## Polar metabolites in non-diseased adult human right ventricular myocardium (HILIC, positive mode)

Right ventricular myocardium was sampled from the lateral wall of human donor hearts that were free of disease but unsuitable for transplantation. Samples were taken during surgery rather than after death and frozen at once. A targeted multiple-reaction-monitoring assay on hydrophilic interaction chromatography in positive ion mode measured the polar metabolites. The right ventricle pumps into the low-pressure pulmonary circulation and develops from a different embryonic field than the left.

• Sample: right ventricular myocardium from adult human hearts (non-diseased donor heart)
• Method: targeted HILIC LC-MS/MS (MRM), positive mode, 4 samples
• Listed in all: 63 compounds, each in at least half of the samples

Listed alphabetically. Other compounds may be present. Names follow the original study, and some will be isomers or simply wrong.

• 1-Methylhistamine
• 2-Methylbutyrylcarnitine
• 3-Methyl-2-oxovaleric acid
• 5-Aminolevulinic acid
• 5-Hydroxyindoleacetic acid
• Acetoacetic acid
• Acetylcholine
• Adenosine
• ADMA
• Alanine
• Aminoadipic acid
• Anserine
• Arginine
• Asparagine
• Aspartic acid
• beta-Alanine
• Betaine
• cAMP
• CAR 2:0
• CAR 4:0
• Carnitine
• Carnosine
• Choline
• Citrulline
• Creatine
• Cystamine
• Cysteamine
• Cytidine
• Cytosine
• Deoxyadenosine
• Deoxycytidine
• Dimethylguanidino valeric acid
• Glutamic acid
• Glutamine
• Glycine
• Histamine
• Histidine
• Homocysteine
• Homoserine
• Isoleucine
• Kynurenic acid
• Leucine
• Lysine
• Methionine
• N-Acetylglutamine
• NG-Monomethylarginine
• Ornithine
• Phenylalanine
• Proline
• Purine
• Pyridoxine
• Serine
• Serotonin
• Spermine
• Taurine
• Threonine
• Thyroxine
• trans-4-Hydroxyproline
• Trimethylamine N-oxide
• Tryptophan
• Tyrosine
• Uridine
• Valine

Amino acids, carnitine and short-chain acylcarnitines, creatine, carnosine, anserine and several nucleosides and bioactive amines make up this targeted set. Blood within the tissue likely contributes circulating molecules such as thyroxine.